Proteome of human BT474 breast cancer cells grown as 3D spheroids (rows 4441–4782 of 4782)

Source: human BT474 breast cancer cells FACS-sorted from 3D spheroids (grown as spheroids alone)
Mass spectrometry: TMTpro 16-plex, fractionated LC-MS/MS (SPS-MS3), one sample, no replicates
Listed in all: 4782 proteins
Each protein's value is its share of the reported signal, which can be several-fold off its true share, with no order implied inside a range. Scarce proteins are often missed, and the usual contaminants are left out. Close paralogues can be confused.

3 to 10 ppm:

| symbol | name |
| --- | --- |
| ABL2 | Tyrosine-protein kinase ABL2 |
| ABLIM1 | Actin-binding LIM protein 1 |
| ACAD10 | Acyl-CoA dehydrogenase family member 10 |
| AP5B1 | AP-5 complex subunit beta-1 |
| APBB2 | Amyloid beta precursor protein binding family B member 2 |
| APPBP2 | Amyloid protein-binding protein 2 |
| ARHGAP21 | Rho GTPase-activating protein 21 |
| ASDURF | ASNSD1 upstream open reading frame protein |
| ASRGL1 | Isoaspartyl peptidase/L-asparaginase |
| ATG4B | Cysteine protease ATG4B |
| B3GALT5 | Beta-1,3-galactosyltransferase 5 |
| BABAM2 | BRISC and BRCA1-A complex member 2 |
| BICC1 | Protein bicaudal C homolog 1 |
| BID | BH3-interacting domain death agonist |
| C1GALT1 | Glycoprotein-N-acetylgalactosamine 3-beta-galactosyltransferase 1 |
| CAMK1 | Calcium/calmodulin-dependent protein kinase type 1 |
| CAMSAP2 | Calmodulin-regulated spectrin-associated protein 2 |
| CCDC43 | Coiled-coil domain-containing protein 43 |
| CCNA2 | Cyclin-A2 |
| CDC16 | Cell division cycle protein 16 homolog |
| CDC20 | Cell division cycle protein 20 homolog |
| CDKAL1 | Threonylcarbamoyladenosine tRNA methylthiotransferase |
| CENPL | Centromere protein L |
| CFB | Complement factor B |
| CHD1 | Chromodomain-helicase-DNA-binding protein 1 |
| CHD8 | Chromodomain-helicase-DNA-binding protein 8 |
| CMTM6 | CKLF-like MARVEL transmembrane domain-containing protein 6 |
| CNOT4 | CCR4-NOT transcription complex subunit 4 |
| COA3 | Cytochrome c oxidase assembly factor 3 homolog, mitochondrial |
| COL18A1 | Collagen alpha-1(XVIII) chain |
| COLGALT2 | Procollagen galactosyltransferase 2 |
| COMMD10 | COMM domain-containing protein 10 |
| COQ3 | Ubiquinone biosynthesis O-methyltransferase, mitochondrial |
| CPSF4 | Cleavage and polyadenylation specificity factor subunit 4 |
| CRYAB | Alpha-crystallin B chain |
| CSPG4 | Chondroitin sulfate proteoglycan 4 |
| DDX55 | ATP-dependent RNA helicase DDX55 |
| DDX56 | Probable ATP-dependent RNA helicase DDX56 |
| DHODH | Dihydroorotate dehydrogenase (quinone), mitochondrial |
| DHX34 | Probable ATP-dependent RNA helicase DHX34 |
| DIP2C | Disco-interacting protein 2 homolog C |
| DNAJC19 | Mitochondrial import inner membrane translocase subunit TIM14 |
| DPP8 | Dipeptidyl peptidase 8 |
| DSCC1 | Sister chromatid cohesion protein DCC1 |
| DXO | Decapping and exoribonuclease protein |
| EMC1 | ER membrane protein complex subunit 1 |
| ERCC5 | DNA excision repair protein ERCC-5 |
| EXOC6 | Exocyst complex component 6 |
| FAM118B | Protein FAM118B |
| FHIP1B | FHF complex subunit HOOK-interacting protein 1B |
| FLCN | Folliculin |
| GDAP2 | Ganglioside-induced differentiation-associated protein 2 |
| GINS1 | DNA replication complex GINS protein PSF1 |
| GMEB1 | Glucocorticoid modulatory element-binding protein 1 |
| GNG12 | Guanine nucleotide-binding protein G(I)/G(S)/G(O) subunit gamma-12 |
| HABP4 | Intracellular hyaluronan-binding protein 4 |
| HAGH | Hydroxyacylglutathione hydrolase, mitochondrial |
| HAUS1 | HAUS augmin-like complex subunit 1 |
| HEATR1 | HEAT repeat-containing protein 1 |
| HEATR3 | HEAT repeat-containing protein 3 |
| HERC5 | E3 ISG15--protein ligase HERC5 |
| HMOX1 | Heme oxygenase 1 |
| HMOX2 | Heme oxygenase 2 |
| HOMER2 | Homer protein homolog 2 |
| HSD17B7 | 3-keto-steroid reductase/17-beta-hydroxysteroid dehydrogenase 7 |
| IFT25 | Intraflagellar transport protein 25 homolog |
| IMP3 | U3 small nucleolar ribonucleoprotein protein IMP3 |
| IMP4 | U3 small nucleolar ribonucleoprotein protein IMP4 |
| INPP5K | Inositol polyphosphate 5-phosphatase K |
| INTS5 | Integrator complex subunit 5 |
| IRS1 | Insulin receptor substrate 1 |
| KAZN | Kazrin |
| KDM5B | Lysine-specific demethylase 5B |
| KNTC1 | Kinetochore-associated protein 1 |
| LDLRAP1 | Low density lipoprotein receptor adapter protein 1 |
| LPCAT1 | Lysophosphatidylcholine acyltransferase 1 |
| LTV1 | Protein LTV1 homolog |
| MAIP1 | m-AAA protease-interacting protein 1, mitochondrial |
| MAP4K2 | Mitogen-activated protein kinase kinase kinase kinase 2 |
| MB21D2 | Nucleotidyltransferase MB21D2 |
| MEAK7 | MTOR-associated protein MEAK7 |
| MED13L | Mediator of RNA polymerase II transcription subunit 13-like |
| MEX3B | RNA-binding protein MEX3B |
| MID1 | E3 ubiquitin-protein ligase Midline-1 |
| MIS12 | Protein MIS12 homolog |
| MISP | Mitotic interactor and substrate of PLK1 |
| MOCOS | Molybdenum cofactor sulfurase |
| MPHOSPH8 | M-phase phosphoprotein 8 |
| MPZL1 | Myelin protein zero-like protein 1 |
| MRPS5 | Small ribosomal subunit protein uS5m |
| MSH3 | DNA mismatch repair protein Msh3 |
| MSRA | Mitochondrial peptide methionine sulfoxide reductase |
| MTHFSD | Methenyltetrahydrofolate synthase domain-containing protein |
| MTRR | Methionine synthase reductase |
| MYO5B | Unconventional myosin-Vb |
| NBEAL1 | Neurobeachin-like protein 1 |
| NDUFAF1 | Complex I intermediate-associated protein 30, mitochondrial |
| NDUFAF2 | NADH dehydrogenase [ubiquinone] 1 alpha subcomplex assembly factor 2 |
| NMRK1 | Nicotinamide riboside kinase 1 |
| NOPCHAP1 | NOP protein chaperone 1 |
| NOTCH2 | Neurogenic locus notch homolog protein 2 |
| NSMCE4A | Non-structural maintenance of chromosomes element 4 homolog A |
| NUCB1 | Nucleobindin-1 |
| ODF2 | Outer dense fiber protein 2 |
| ORC3 | Origin recognition complex subunit 3 |
| OTULIN | Ubiquitin thioesterase otulin |
| PACS2 | Phosphofurin acidic cluster sorting protein 2 |
| PALS1 | Protein PALS1 |
| PAN3 | PAN2-PAN3 deadenylation complex subunit PAN3 |
| PARP9 | Protein mono-ADP-ribosyltransferase PARP9 |
| PBXIP1 | Pre-B-cell leukemia transcription factor-interacting protein 1 |
| PDLIM2 | PDZ and LIM domain protein 2 |
| PDXP | Chronophin |
| PEG10 | Retrotransposon-derived protein PEG10 |
| PI4KB | Phosphatidylinositol 4-kinase beta |
| PJA2 | E3 ubiquitin-protein ligase Praja-2 |
| POLE4 | DNA polymerase epsilon subunit 4 |
| POLR2I | DNA-directed RNA polymerase II subunit RPB9 |
| PPP3CC | Serine/threonine-protein phosphatase 2B catalytic subunit gamma isoform |
| PPP6R1 | Serine/threonine-protein phosphatase 6 regulatory subunit 1 |
| PSAP | Prosaposin |
| PTRHD1 | Putative peptidyl-tRNA hydrolase PTRHD1 |
| RAB11FIP5 | Rab11 family-interacting protein 5 |
| RAD9A | Cell cycle checkpoint control protein RAD9A |
| RALGAPB | Ral GTPase-activating protein subunit beta |
| RBM4B | RNA-binding protein 4B |
| RC3H2 | Roquin-2 |
| RDH14 | Retinol dehydrogenase 14 |
| RFC3 | Replication factor C subunit 3 |
| RP9 | Retinitis pigmentosa 9 protein |
| RPP40 | Ribonuclease P protein subunit p40 |
| RRP8 | Ribosomal RNA-processing protein 8 |
| SCAMP2 | Secretory carrier-associated membrane protein 2 |
| SCAMP4 | Secretory carrier-associated membrane protein 4 |
| SEMA3C | Semaphorin-3C |
| SETMAR | Histone-lysine N-methyltransferase SETMAR |
| SFT2D3 | Vesicle transport protein SFT2C |
| SHB | SH2 domain-containing adapter protein B |
| SHPK | Sedoheptulokinase |
| SIRT5 | NAD-dependent protein deacylase sirtuin-5, mitochondrial |
| SKIC3 | Superkiller complex protein 3 |
| SLC27A1 | Long-chain fatty acid transport protein 1 |
| SLC27A4 | Long-chain fatty acid transport protein 4 |
| SMG6 | Telomerase-binding protein EST1A |
| SMG7 | Nonsense-mediated mRNA decay factor SMG7 |
| SNX21 | Sorting nexin-21 |
| SNX33 | Sorting nexin-33 |
| SPAST | Spastin |
| SPATS2 | Spermatogenesis-associated serine-rich protein 2 |
| SPIN2B | Spindlin-2B |
| SPTLC1 | Serine palmitoyltransferase 1 |
| SQLE | Squalene monooxygenase |
| ST3GAL1 | CMP-N-acetylneuraminate-beta-galactosamide-alpha-2,3-sialyltransferase 1 |
| ST6GALNAC2 | Alpha-N-acetylgalactosaminide alpha-2,6-sialyltransferase 2 |
| STK32C | Serine/threonine-protein kinase 32C |
| SYNJ1 | Synaptojanin-1 |
| TASP1 | Threonine aspartase 1 |
| TGFB1 | Transforming growth factor beta-1 proprotein |
| TGFB2 | Transforming growth factor beta-2 proprotein |
| THAP12 | 52 kDa repressor of the inhibitor of the protein kinase |
| THUMPD2 | U6 snRNA (guanine-N(2))-methyltransferase THUMPD2 |
| TIMP1 | Metalloproteinase inhibitor 1 |
| TNIP1 | TNFAIP3-interacting protein 1 |
| TNRC6A | Trinucleotide repeat-containing gene 6A protein |
| TOPBP1 | DNA topoisomerase 2-binding protein 1 |
| TRAF5 | TNF receptor-associated factor 5 |
| TRMT2A | tRNA (uracil-5-)-methyltransferase homolog A |
| TRMT61B | tRNA (adenine(58)-N(1))-methyltransferase, mitochondrial |
| TSC22D1 | TSC22 domain family protein 1 |
| TUFT1 | Tuftelin |
| UBAP1 | Ubiquitin-associated protein 1 |
| UBE2G1 | Ubiquitin-conjugating enzyme E2 G1 |
| UBE3B | Ubiquitin-protein ligase E3B |
| UXT | Protein UXT |
| VARS2 | Valine--tRNA ligase, mitochondrial |
| VAV3 | Guanine nucleotide exchange factor VAV3 |
| WAC | WW domain-containing adapter protein with coiled-coil |
| WASHC2C | WASH complex subunit 2C |
| WDR37 | WD repeat-containing protein 37 |
| WDR76 | WD repeat-containing protein 76 |
| WRAP73 | WD repeat-containing protein WRAP73 |
| XPC | DNA repair protein complementing XP-C cells |
| YBX2 | Y-box-binding protein 2 |
| YME1L1 | ATP-dependent zinc metalloprotease YME1L1 |
| ZBED1 | E3 SUMO-protein ligase ZBED1 |
| ZBTB10 | Zinc finger and BTB domain-containing protein 10 |
| ZDHHC5 | Palmitoyltransferase ZDHHC5 |
| ZFP36L1 | mRNA decay activator protein ZFP36L1 |
| ZFP36L2 | mRNA decay activator protein ZFP36L2 |
| ZFYVE16 | Zinc finger FYVE domain-containing protein 16 |
| ZMYM4 | Zinc finger MYM-type protein 4 |

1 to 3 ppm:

| gene | name |
| --- | --- |
| AARS2 | Alanine--tRNA ligase, mitochondrial |
| ABCB6 | ATP-binding cassette sub-family B member 6 |
| ABHD5 | 1-acylglycerol-3-phosphate O-acyltransferase ABHD5 |
| AFTPH | Aftiphilin |
| AGFG2 | Arf-GAP domain and FG repeat-containing protein 2 |
| AGTRAP | Type-1 angiotensin II receptor-associated protein |
| AKAP10 | A-kinase anchor protein 10, mitochondrial |
| AP4E1 | AP-4 complex subunit epsilon-1 |
| ARFGEF3 | Brefeldin A-inhibited guanine nucleotide-exchange protein 3 |
| ARID4A | AT-rich interactive domain-containing protein 4A |
| ASB1 | Ankyrin repeat and SOCS box protein 1 |
| ATMIN | ATM interactor |
| ATP6AP2 | Renin receptor |
| BACH1 | Transcription regulator protein BACH1 |
| BICRA | BRD4-interacting chromatin-remodeling complex-associated protein |
| BRD9 | Bromodomain-containing protein 9 |
| BRMS1 | Breast cancer metastasis-suppressor 1 |
| C2CD5 | C2 domain-containing protein 5 |
| CAAP1 | Caspase activity and apoptosis inhibitor 1 |
| CACNG6 | Voltage-dependent calcium channel gamma-6 subunit |
| CAMKK2 | Calcium/calmodulin-dependent protein kinase kinase 2 |
| CAMSAP1 | Calmodulin-regulated spectrin-associated protein 1 |
| CCDC47 | PAT complex subunit CCDC47 |
| CD58 | Lymphocyte function-associated antigen 3 |
| CDCA2 | Cell division cycle-associated protein 2 |
| CENPE | Centromere-associated protein E |
| CEP135 | Centrosomal protein of 135 kDa |
| CEP43 | Centrosomal protein 43 |
| CHD6 | Chromodomain-helicase-DNA-binding protein 6 |
| CHMP6 | Charged multivesicular body protein 6 |
| CPS1 | Carbamoyl-phosphate synthase [ammonia], mitochondrial |
| CTIF | CBP80/20-dependent translation initiation factor |
| DENND10 | DENN domain-containing protein 10 |
| DGKA | Diacylglycerol kinase alpha |
| DOHH | Deoxyhypusine hydroxylase |
| DUSP4 | Dual specificity protein phosphatase 4 |
| DYNC2H1 | Cytoplasmic dynein 2 heavy chain 1 |
| ECM1 | Extracellular matrix protein 1 |
| EDRF1 | Erythroid differentiation-related factor 1 |
| EML3 | Echinoderm microtubule-associated protein-like 3 |
| ENDOD1 | Endonuclease domain-containing 1 protein |
| F8A1 | 40-kDa huntingtin-associated protein |
| FAM111A | Serine protease FAM111A |
| FARP2 | FERM, ARHGEF and pleckstrin domain-containing protein 2 |
| FBXO30 | F-box only protein 30 |
| FERMT1 | Fermitin family homolog 1 |
| GHDC | GH3 domain-containing protein |
| GLCCI1 | Glucocorticoid-induced transcript 1 protein |
| GLE1 | mRNA export factor GLE1 |
| GOSR1 | Golgi SNAP receptor complex member 1 |
| GOSR2 | Golgi SNAP receptor complex member 2 |
| GPN1 | GPN-loop GTPase 1 |
| GRN | Progranulin |
| GTF2H3 | General transcription factor IIH subunit 3 |
| HEATR5B | HEAT repeat-containing protein 5B |
| HELLS | Lymphoid-specific helicase |
| HEMK2 | Methyltransferase HEMK2 |
| HPDL | 4-hydroxyphenylpyruvate dioxygenase-like protein |
| HSPG2 | Basement membrane-specific heparan sulfate proteoglycan core protein |
| IFT74 | Intraflagellar transport protein 74 homolog |
| IP6K1 | Inositol hexakisphosphate kinase 1 |
| ITGB5 | Integrin beta-5 |
| JMJD1C | Probable JmjC domain-containing histone demethylation protein 2C |
| KANSL3 | KAT8 regulatory NSL complex subunit 3 |
| KIAA1191 | Putative monooxygenase p33MONOX |
| KMT2D | Histone-lysine N-methyltransferase 2D |
| LDHD | Probable D-lactate dehydrogenase, mitochondrial |
| LIMK1 | LIM domain kinase 1 |
| LYRM2 | LYR motif-containing protein 2 |
| LZTS2 | Leucine zipper putative tumor suppressor 2 |
| MAP4K4 | Mitogen-activated protein kinase kinase kinase kinase 4 |
| MAP7D3 | MAP7 domain-containing protein 3 |
| MED25 | Mediator of RNA polymerase II transcription subunit 25 |
| MGAT2 | Alpha-1,6-mannosyl-glycoprotein 2-beta-N-acetylglucosaminyltransferase |
| MLF2 | Myeloid leukemia factor 2 |
| MLST8 | Target of rapamycin complex subunit LST8 |
| MND1 | Meiotic nuclear division protein 1 homolog |
| MOB3A | MOB kinase activator 3A |
| MON1B | Vacuolar fusion protein MON1 homolog B |
| MPHOSPH6 | M-phase phosphoprotein 6 |
| MRPS21 | Small ribosomal subunit protein bS21m |
| MTERF3 | Transcription termination factor 3, mitochondrial |
| MYCBP2 | E3 ubiquitin-protein ligase MYCBP2 |
| NADK | NAD kinase |
| NCAPG2 | Condensin-2 complex subunit G2 |
| NDUFAF7 | Protein arginine methyltransferase NDUFAF7, mitochondrial |
| NDUFB9 | NADH dehydrogenase [ubiquinone] 1 beta subcomplex subunit 9 |
| NDUFS5 | NADH dehydrogenase [ubiquinone] iron-sulfur protein 5 |
| NFATC2 | Nuclear factor of activated T-cells, cytoplasmic 2 |
| NOL9 | Polynucleotide 5'-hydroxyl-kinase NOL9 |
| NOTCH1 | Neurogenic locus notch homolog protein 1 |
| NQO2 | Ribosyldihydronicotinamide dehydrogenase [quinone] |
| NR2C2 | Nuclear receptor subfamily 2 group C member 2 |
| NSD3 | Histone-lysine N-methyltransferase NSD3 |
| NUDT15 | Nucleotide triphosphate diphosphatase NUDT15 |
| ORC2 | Origin recognition complex subunit 2 |
| PODXL | Podocalyxin |
| POLR1D | DNA-directed RNA polymerases I and III subunit RPAC2 |
| PPP6R2 | Serine/threonine-protein phosphatase 6 regulatory subunit 2 |
| PROCR | Endothelial protein C receptor |
| PTCD2 | Pentatricopeptide repeat-containing protein 2, mitochondrial |
| PYGM | Glycogen phosphorylase, muscle form |
| R3HCC1 | R3H and coiled-coil domain-containing protein 1 |
| RAF1 | RAF proto-oncogene serine/threonine-protein kinase |
| RANBP10 | Ran-binding protein 10 |
| REXO4 | RNA exonuclease 4 |
| RIOK1 | Serine/threonine-protein kinase RIO1 |
| RIOK2 | Serine/threonine-protein kinase RIO2 |
| RPF1 | Ribosome production factor 1 |
| RRP1B | Ribosomal RNA processing protein 1 homolog B |
| RTKN | Rhotekin |
| SACS | Sacsin |
| SAMD9 | Sterile alpha motif domain-containing protein 9 |
| SAP130 | Histone deacetylase complex subunit SAP130 |
| SCRN2 | Secernin-2 |
| SELENOO | Protein adenylyltransferase SelO, mitochondrial |
| SF3B5 | Splicing factor 3B subunit 5 |
| SIX5 | Homeobox protein SIX5 |
| SLC35E1 | Solute carrier family 35 member E1 |
| SLC4A7 | Sodium bicarbonate cotransporter 3 |
| SMG5 | Nonsense-mediated mRNA decay factor SMG5 |
| SNAPIN | SNARE-associated protein Snapin |
| ST14 | Suppressor of tumorigenicity 14 protein |
| STX10 | Syntaxin-10 |
| SUPV3L1 | ATP-dependent RNA helicase SUPV3L1, mitochondrial |
| TAB3 | TGF-beta-activated kinase 1 and MAP3K7-binding protein 3 |
| TBC1D7 | TBC1 domain family member 7 |
| THADA | tRNA (32-2'-O)-methyltransferase regulator THADA |
| TMEM205 | Transmembrane protein 205 |
| TOMM40 | Mitochondrial import receptor subunit TOM40 homolog |
| TRAPPC10 | Trafficking protein particle complex subunit 10 |
| TSSC4 | U5 small nuclear ribonucleoprotein TSSC4 |
| TTC27 | Tetratricopeptide repeat protein 27 |
| TTC28 | Tetratricopeptide repeat protein 28 |
| TUT4 | Terminal uridylyltransferase 4 |
| UBXN2A | UBX domain-containing protein 2A |
| UTP15 | U3 small nucleolar RNA-associated protein 15 homolog |
| VPS41 | Vacuolar protein sorting-associated protein 41 homolog |
| VWA8 | von Willebrand factor A domain-containing protein 8 |
| WDR48 | WD repeat-containing protein 48 |
| WDTC1 | WD and tetratricopeptide repeats protein 1 |
| WWC2 | Protein WWC2 |
| YEATS2 | YEATS domain-containing protein 2 |
| YIPF5 | Protein YIPF5 |
| YRDC | Threonylcarbamoyl-AMP synthase |
| ZFX | Zinc finger X-chromosomal protein |
| ZFYVE19 | Abscission/NoCut checkpoint regulator |

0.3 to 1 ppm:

| gene name | protein |
| --- | --- |
| INTS12 | Integrator complex subunit 12 |
| KATNAL1 | Katanin p60 ATPase-containing subunit A-like 1 |
| NSUN6 | tRNA (cytosine(72)-C(5))-methyltransferase NSUN6 |
| SLC16A3 | Monocarboxylate transporter 4 |